# SAOUHSC_00926 – Oligopeptide ABC transporter, ATP-binding protein, putative in Staphylococcus aureus

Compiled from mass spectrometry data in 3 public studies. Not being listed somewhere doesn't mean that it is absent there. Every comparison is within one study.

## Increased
- sorafenib-resistant isolate (3rd) vs wild type [Staphylococcus aureus NCTC 8325 cells grown in B medium]: 8.7x (n=4)
- A549 cell infection environment vs TSB medium [ciprofloxacin-resistant Staphylococcus aureus (strain NCTC 8325 background)]: 8.7x (n=3)
- A549 cell infection environment vs TSB medium [ciprofloxacin-sensitive Staphylococcus aureus (strain NCTC 8325 background)]: 2x (n=3)

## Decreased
- ciprofloxacin-resistant vs ciprofloxacin-sensitive strain, both in TSB medium [ciprofloxacin-resistant Staphylococcus aureus (strain NCTC 8325 background) vs ciprofloxacin-sensitive Staphylococcus aureus (strain NCTC 8325 background)]: 2.3x (n=3)
- monensin-resistant mutant 1 vs susceptible parent strain [Staphylococcus aureus USA300 JE2 strains grown in Mueller-Hinton broth]: 1.3x (n=2)
- monensin-resistant mutant 2 vs susceptible parent strain [Staphylococcus aureus USA300 JE2 strains grown in Mueller-Hinton broth]: 2.9x (n=2)
- monensin-resistant mutant 3 vs susceptible parent strain [Staphylococcus aureus USA300 JE2 strains grown in Mueller-Hinton broth]: 2.5x (n=2)
- monensin-resistant mutant 4 vs susceptible parent strain [Staphylococcus aureus USA300 JE2 strains grown in Mueller-Hinton broth]: 3.3x (n=2)